Dscc1 (Sister chromatid cohesion protein DCC1) in Rattus norvegicus [D4ACA3]

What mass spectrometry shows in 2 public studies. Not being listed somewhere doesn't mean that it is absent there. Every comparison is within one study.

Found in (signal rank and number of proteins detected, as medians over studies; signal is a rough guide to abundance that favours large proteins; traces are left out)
- heart primordium  #3000 of 7200 (1 study)
- primitive heart tube  #3600 of 7100 (1 study)
- INS-1E cells  #6300 of 10000 (1 study)